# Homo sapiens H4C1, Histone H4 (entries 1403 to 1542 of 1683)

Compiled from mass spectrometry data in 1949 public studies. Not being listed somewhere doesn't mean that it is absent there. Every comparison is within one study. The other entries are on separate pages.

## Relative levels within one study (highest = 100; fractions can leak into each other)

• Jurkat cells 100, HEK293T cells 49, CAL-33 cells 45, SK-N-AS cells 44
• stromal vascular fraction 100, white adipose tissue 21, adipocytes 9
• SNU-387 cells 100, PH5CH hepatocytes 84, HepG2 cells 60, Huh7 cells 58, down to SNU-182 cells 35
• K562 cells 100, A431 cells 56, Jurkat cells 55, SK-MEL-147 cells 38, down to SK-MEL-2 cells 23
• Panc 10.05 cells 100, SW1990 cells 55, HPAC cells 49, AsPC-1 cells 32, down to MIA PaCa-2 cells 23
• PH5CH-LTm cells 100, SNU-387 cells 98, PH5CM-LTb1 cells 96, PH5CH cells 82, down to SNU-182 cells 35
• NCI-H1437 cells culture medium 100, NCI-H1975 cells culture medium 40, NCI-H23 cells culture medium 30
• NBL-S cells 100, SH-SY5Y cells 59, NLF cells 21
• astrocytes membranes 100, GIN8 cells membranes 16, GIN31 cells membranes 10, GIN28 cells membranes 9
• pancreatic stellate cells 100, PANC-1 cells 51, PANC-1 and stellate cell co-culture 43
• IGROV1 cells 100, A2780 cells 87, ES-2 cells 74, OVSAHO cells 73, down to CaOV3 cells 42
• gastric tumor tissue immune cells 100, gastric tumor stroma 27, gastric tumor tissue 11
• fractions of neural stem cells: nucleus 100, whole 15, cytosol 12
• fractions of DiFi cells: heavy extracellular vesicles 100, non-vesicular fraction 9, extracellular vesicles 2
• MDA-MB-231 cells mitochondria 100, T47D cells mitochondria 90, MCF-12F cells mitochondria 20
• MCF10A cells 100, BT-549 cells 44, MDA-MB-231 cells 41
• fractions of MDA-MB-231 cells: small extracellular vesicles 100, large extracellular vesicles 44, blebbisomes 16, motile vesicles 7

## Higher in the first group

• riboflavin-deficient vs 1 µM riboflavin medium, 144 h — human A375 melanoma cells — 1.8-fold (n=5)
• term vs second trimester gestation — extracellular vesicles isolated from human amniotic fluid — 3.6-fold (n=6)
• Alzheimer's disease vs age-matched controls — angular gyrus of human brain, sarkosyl-insoluble fraction — 1.7-fold (n=44)
• inflammatory cytokines (TNF-alpha, IL-6, sIL-6R) vs untreated — culture medium of human articular cartilage explants — 5.6-fold (n=3, technical repeats)
• cytokines plus injury vs untreated — culture medium of human articular cartilage explants — 8.4-fold (n=3, technical repeats)
• COVID-19 pneumonia vs healthy donors — Top14 abundant-protein-depleted blood plasma from adult humans — 5-fold (n=10)
• bacterial infection vs viral infection — blood plasma of children, depleted of 12 abundant proteins — 2.1-fold (n=38)
• 7 days storage vs immediate processing, citrate tube — large extracellular vesicles isolated from blood plasma of healthy adults — 96-fold (n=3)
• COVID-19 patients vs healthy controls — high-abundance-protein-depleted serum from adult humans — 1.6-fold (n=7)
• first postoperative day vs before surgery — serum of patients undergoing elective major surgery — 3.1-fold (n=20)
• ARDS vs healthy controls — serum from human adults — 6.6-fold (n=5)
• CHIR99021 vs untreated — concentrated conditioned medium of human bone marrow-derived multipotent stromal cells cultured in serum-free medium — 2.5-fold (n=4)
• CHIR99021 plus IFN-gamma vs untreated — concentrated conditioned medium of human bone marrow-derived multipotent stromal cells cultured in serum-free medium — 2-fold (n=4)
• CHIR99021 plus IFN-gamma vs IFN-gamma alone — concentrated conditioned medium of human bone marrow-derived multipotent stromal cells cultured in serum-free medium — 2.8-fold (n=4)
• active MSC-EV preparations vs platelet lysate EV control — extracellular vesicles from conditioned medium of human bone marrow mesenchymal stromal cells vs extracellular vesicles prepared from unconditioned platelet lysate-supplemented culture medium — 2.5-fold (n=3)
• prototypic OROV BeAn infection vs mock — brain organoids derived from human induced pluripotent stem cells — 1.7-fold (n=3)
• novel reassortant OROV infection vs mock — brain organoids derived from human induced pluripotent stem cells — 1.6-fold (n=3)
• 3D culture vs 2D culture — human C3A hepatocellular carcinoma cells — 1.8-fold (n=3)
• day 25 vs day 0 of differentiation — human cerebral organoids derived from stem cells — 3.2-fold (n=4)
• 0.1% blood spike-in vs no blood — cerebrospinal fluid from human donors — 2.7-fold (n=4)
• 1% blood spike-in vs no blood — cerebrospinal fluid from human donors — 49-fold (n=4)
• 48 h after BCR stimulation vs before stimulation — primary chronic lymphocytic leukemia B cells from peripheral blood of patients, cultured ex vivo — 1.5-fold (n=6)
• covalent PIN1 inhibitor CL74 vs DMSO — cultured human cells — 1.3-fold (n=2)
• cysteine vs untreated — human cultured cells — 1.6-fold (n=3)
• polychromatophilic stage vs late basophilic stage — FACS-sorted erythroid cells from in vitro differentiation of human CD34+ hematopoietic stem and progenitor cells — 1.6-fold (n=4)
• orthochromatic stage vs polychromatophilic stage — FACS-sorted erythroid cells from in vitro differentiation of human CD34+ hematopoietic stem and progenitor cells — 1.6-fold (n=4)
• cerebral amyloid angiopathy vs non-demented controls (Braak 0-3) — frontal cortex tissue homogenates from human donors — 1.6-fold (n=5)
• YRDC knockdown vs control knockdown, both in high threonine medium — human GSC456 glioblastoma stem cells — 1.3-fold (n=4)
• CSC-enriched spheroids in serum-free 3D culture vs adherent parental cells in serum-containing medium — human HCT116 colorectal cancer cells — 2.8-fold (n=3)
• Barth syndrome vs non-failing donors — left ventricular heart tissue of humans — 1.6-fold (n=13)
• TSPAN3 overexpression vs CD63 overexpression — extracellular vesicles from human HEK-293T cells — 3.1-fold (n=3)
• day 11 vs day 7 of culture — human hematopoietic stem cells cultured ex vivo — 1.7-fold (n=4)
• low-dose deoxynivalenol vs DMSO vehicle — differentiated human HepaRG hepatocyte-like cells — 4.8-fold (n=4)
• middle-dose deoxynivalenol vs DMSO vehicle — differentiated human HepaRG hepatocyte-like cells — 8.2-fold (n=4)
• high-dose deoxynivalenol vs DMSO vehicle — differentiated human HepaRG hepatocyte-like cells — 16-fold (n=4)
• HNF4A DNA-binding domain deletion vs wild type, at day 9 — hepatic progenitor cells (day 9 of differentiation) derived from human embryonic stem cells — 1.5-fold (n=4)
• HNF4A DNA-binding domain deletion vs wild type, at day 16 — immature hepatocytes (day 16 of differentiation) derived from human embryonic stem cells — 1.6-fold (n=4)
• 25 µM mitragynine (24 h) vs DMSO vehicle — human HT-29 colorectal adenocarcinoma cells — 1.5-fold (n=5)
• 50 µM mitragynine (24 h) vs DMSO vehicle — human HT-29 colorectal adenocarcinoma cells — 2.2-fold (n=5)
• Zika virus infection vs mock, in empty-vector control cells — human Huh7.5 hepatoma cells transduced with lentivirus — 2.9-fold (n=4)
• day 7 vs day 0 of differentiation — human imBMEP-A immortalized bone marrow erythroid progenitor cells — 2.3-fold (n=8)
• day 8 vs day 0 of neuronal differentiation — H9 human embryonic stem cells differentiating into induced neurons by NGN2 induction — 1.9-fold (n=2)
• day 10 vs day 0 of neuronal differentiation — H9 human embryonic stem cells differentiating into induced neurons by NGN2 induction — 3.1-fold (n=2)
• FAM134A/B/C triple knockout vs wild type — day-12 induced neurons derived from human H9 embryonic stem cells — 1.4-fold (n=3)
• FAM134A/B/C and TEX264 quadruple knockout vs wild type — day-12 induced neurons derived from human H9 embryonic stem cells — 1.3-fold (n=3)
• FAM134A/B/C, TEX264 and CCPG1 quintuple knockout vs wild type — day-12 induced neurons derived from human H9 embryonic stem cells — 1.6-fold (n=3)
• 9 days of differentiation vs undifferentiated iPSCs — human iPSC-derived NGN2-induced glial-free excitatory neurons (igNeurons) differentiated from iPSCs — 12-fold (n=3)
• day 40 neurons vs undifferentiated iPSCs — human iPSC-derived NGN2-induced glial-free excitatory neurons (igNeurons) differentiated from iPSCs — 3.6-fold (n=3)
• aneurysm tissue without thrombus vs control aorta — infrarenal abdominal aorta tissue from human adults — 33-fold (n=5)
• Crohn's disease vs healthy control — intestinal biopsies (ileum or colon) from newly diagnosed, treatment-naive patients and healthy controls — 1.9-fold (n=67)
• day 3 of neuronal differentiation vs undifferentiated iPSCs — human KOLF2.1J iPSCs differentiated into neurons in culture — 2.6-fold (n=5)
• day 7 of neuronal differentiation vs undifferentiated iPSCs — human KOLF2.1J iPSCs differentiated into neurons in culture — 2.6-fold (n=5)
• day 10 of neuronal differentiation vs undifferentiated iPSCs — human KOLF2.1J iPSCs differentiated into neurons in culture — 1.5-fold (n=5)
• day 14 of neuronal differentiation vs undifferentiated iPSCs — human KOLF2.1J iPSCs differentiated into neurons in culture — 1.6-fold (n=5)
• day 5 vs day 0 of doxycycline-induced NGN3 differentiation — human NGN3-inducible iPSC-derived neurons (NGN3m line) differentiated in culture — 1.9-fold (n=3)
• PMA vs untreated, in SNORD98-inactivated cells — human K562 cells with SNORD98 gene inactivated — 1.7-fold (n=4)
• diabetic kidney disease vs non-diseased kidney — formalin-fixed paraffin-embedded kidney explant tissue from humans — 1.9-fold (n=5)
• lymphocyte-rich hepatocellular carcinoma vs adjacent normal tissue — formalin-fixed paraffin-embedded liver tissue from patients with hepatocellular carcinoma — 1.5-fold (n=13)
• severe alcohol-related hepatitis vs healthy liver — RIPA-insoluble protein fraction of human liver tissue — 5.1-fold (n=11)
• A-83-01 vs no inhibitor, both with TGFb — human LX2 hepatic stellate cells — 1.5-fold (n=3)
• formalin-fixed paraffin-embedded vs fresh frozen preservation — WHO grade I meningioma tumour tissue from patients — 5.3-fold (n=8)
• JPH203 vs untreated — human MIA PaCa-2 pancreatic cancer cells — 1.3-fold (n=3)
• wild-type COX4I1 cDNA vs empty vector — mitochondria isolated from COX4I1-knockout human MOLM-13 leukemia cells — 1.6-fold (n=3)
• 100 nM crenolanib vs DMSO control — human MOLM-14 acute myeloid leukemia cells — 1.6-fold (n=3)
• crenolanib plus HPI-1 combination vs DMSO control — human MOLM-14 acute myeloid leukemia cells — 1.4-fold (n=3)
• neural progenitor cells vs pluripotent stem cells — neural progenitor cells differentiated from human induced pluripotent stem cells vs human induced pluripotent stem cells — 2.9-fold (n=6)
• 3D neurosphere culture vs 2D monolayer culture — iPSC-derived neural stem cells from human donors — 1.7-fold (n=5)
• PAR2 agonist AC 264613 (100 µM, 3 h) vs untreated — neutrophil extracellular traps released by human blood neutrophils — 4.1-fold (n=3)
• pancreatoblastoma vs normal — formalin-fixed paraffin-embedded pancreas tissue from people — 1.8-fold (n=9)
• pancreatoblastoma vs acinar cell carcinoma — formalin-fixed paraffin-embedded pancreas tissue from people — 1.7-fold (n=10)
• 10 µM TBBPA vs DMSO (8 days) — in vitro differentiated human SGBS adipocytes — 5.7-fold (n=4)
• FT671 vs DMSO, undifferentiated — human SH-SY5Y neuroblastoma cells — 2.2-fold (n=3)
• 10-fold excess cysteine vs complete medium (24 h) — human SKBR3 cells — 1.8-fold (n=3)
• periprosthetic joint infection vs non-infectious arthroplasty failure — sonicate fluid from arthroplasty components removed at revision surgery from people — 1.8-fold (n=24)
• sham-irradiated cultures at 7 days vs 1 day — 3D aggregates of human embryonic stem cell-derived cardiomyocytes (H9 line), 60 days old — 2.8-fold (n=5)
• 4 days vs 0 min of differentiation — human pluripotent stem cells differentiating into cerebral organoids — 1.4-fold (n=4)
• 8 days vs 0 min of differentiation — human pluripotent stem cells differentiating into cerebral organoids — 1.6-fold (n=4)
• FB23-2 (8 µM, 24 h) vs DMSO — patient-derived SU-DIPGXIII diffuse midline glioma cells — 2.1-fold (n=3)
• postoperative leakage vs no leakage, day 3 after surgery — postoperative abdominal drain fluid from patients after pancreatic surgery — 2-fold (n=14)
• SW620 vs SW480 cells — human SW620 colorectal adenocarcinoma cells vs human SW480 colorectal adenocarcinoma cells — 1.5-fold (n=3)
• semantic dementia vs non-demented controls — laser-microdissected grey matter of temporal cortex from human post-mortem brain — 1.5-fold (n=22)
• TNF plus cycloheximide (24 h) vs before treatment — culture supernatant of human THP-1 cells — 3.1-fold (n=4)
• 40 nM bis-HTE-dd-cGAMP for 18 h vs untreated — human THP-1 monocytic cells — 1.7-fold (n=4)
• MVA infection (12 h) vs mock-infected (12 h) — PMA-differentiated human THP-1 macrophages — 1.5-fold (n=2)
• MVA infection with cytosine arabinoside (12 h) vs mock-infected (12 h) — PMA-differentiated human THP-1 macrophages — 1.5-fold (n=2)
• M1 polarisation (IFN-γ and LPS) vs unpolarised M0 — serum-free conditioned medium from PMA-differentiated human THP-1 macrophages — 1.6-fold (n=3)
• DON vs untreated — human U1 promonocytic cells latently infected with HIV-1 — 1.8-fold (n=3)
• DON plus prostratin vs untreated — human U1 promonocytic cells latently infected with HIV-1 — 1.8-fold (n=3)
• TNF plus Smac mimetic (7 h) vs untreated — culture supernatant of human U937 cells — 4.5-fold (n=4)
• DON vs untreated — human U937 promonocytic cells — 1.6-fold (n=3)
• DON plus prostratin vs untreated — human U937 promonocytic cells — 1.4-fold (n=3)
• CKD stage 5 vs healthy controls — urine of adult people — 9.3-fold (n=6)
• endometrial cancer vs symptomatic controls without cancer — voided urine of symptomatic post-menopausal women — 2.1-fold (n=49)

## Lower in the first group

• 6 Gy irradiation (48 h) vs untreated, in PBRM1 knockout cells — human 1BR3-hTERT immortalized fibroblasts — 1.3-fold (n=2)
• 22Rv1 prostate cancer cells vs benign RWPE-1 cells, both in MEM — human 22Rv1 prostate cancer cells vs human RWPE-1 benign prostate epithelial cells — 4.8-fold (n=3)
• adrenocortical tumour vs normal adrenal tissue — adrenal gland tissue from children — 1.5-fold (n=32)
• severe calcific aortic stenosis vs non-stenotic controls — aortic valve tissue from human patients — 1.6-fold (n=9)
• EBV infection (2 days) vs uninfected — primary B cells isolated from human peripheral blood and cultured — 1.6-fold (n=3)
• EBV infection (4 days) vs uninfected — primary B cells isolated from human peripheral blood and cultured — 3-fold (n=3)
• EBV infection (7 days) vs uninfected — primary B cells isolated from human peripheral blood and cultured — 3-fold (n=3)
• EBV infection (14 days) vs uninfected — primary B cells isolated from human peripheral blood and cultured — 3.1-fold (n=3)
• EBV infection (28 days) vs uninfected — primary B cells isolated from human peripheral blood and cultured — 2.6-fold (n=3)
• 30-day non-survivors vs survivors, baseline plasma in acute decompensation of cirrhosis — abundant-protein-depleted blood plasma from patients with acute decompensation of cirrhosis — 2.8-fold (n=50)
• 4 months after COVID-19 vs acute phase — serum from human adults depleted of abundant proteins — 7-fold (n=16)
• BT-549 triple-negative breast cancer cells vs non-tumorigenic MCF-10A cells — human BT-549 breast cancer cells vs human MCF-10A breast epithelial cells — 2.1-fold (n=9)
• L37AY40A mutant anastellin (30 µM, 24 h) vs untreated — conditioned basal media from primary human coronary artery smooth muscle cells — 3-fold (n=3)
• neurons vs neural progenitor cells — cortical neurons differentiated from human induced pluripotent stem cells vs neural progenitor cells differentiated from human induced pluripotent stem cells — 1.9-fold (n=6)
• STM METTL3 inhibitor vs DMSO — cultured human cells — 1.4-fold (n=4)
• UVA irradiation (7 days) vs unirradiated — primary normal human epidermal keratinocytes (NHEK) expanded in culture — 2.2-fold (n=3)
• toxic epidermal necrolysis vs healthy skin — pan-cytokeratin-positive keratinocytes laser-microdissected from FFPE skin biopsies of people — 1.6-fold (n=5)
• doxycycline-induced EWSR1-FLI1 knockdown vs untreated — human EW-7 Ewing sarcoma cells with doxycycline-inducible EWSR1-FLI1 shRNA — 1.5-fold (n=3)
• IL-1β vs vehicle control — culture medium of human HaCaT keratinocytes — 1.5-fold (n=5)
• USP18 knockout vs wild type, both treated with IFN — human HAP1 cells — 2.1-fold (n=3)
• IFNα2a vs untreated, in USP18 knockout — human HAP1 cells — 1.9-fold (n=3)
• gefitinib-resistant HCC827/GR vs parental HCC827 — human HCC827 lung adenocarcinoma cells — 2.5-fold (n=3)
• miR-497-5p mimic vs negative control mimic — human HCT116 colorectal cancer cells — 1.5-fold (n=3)
• LYSET knockout vs wild type — lysosomes purified from human HEK293T cells — 2.5-fold (n=3)
• 10 µM tebufenpyrad (24 h) vs DMSO solvent control — culture medium of differentiated human HepaRG cells — 1.5-fold (n=3)
• testosterone, follistatin and myokine cocktail combined vs untreated — human embryonic stem cell-derived skeletal muscle myotubes (GENEA016 line) differentiated in culture — 1.6-fold (n=3)
• ionizing radiation-induced senescence vs proliferating cells — human hTERT RPE-1 retinal pigment epithelial cells — 5.5-fold (n=4)
• replicative senescent vs proliferative, both ATP-supplemented — NP-40-insoluble fraction of human IMR90 lung fibroblasts — 2.1-fold (n=4)
• replicative senescent vs proliferative — NP-40-soluble fraction of human IMR90 lung fibroblasts — 1.7-fold (n=4)
• replicative senescent vs proliferative — total lysate of human IMR90 lung fibroblasts — 1.6-fold (n=4)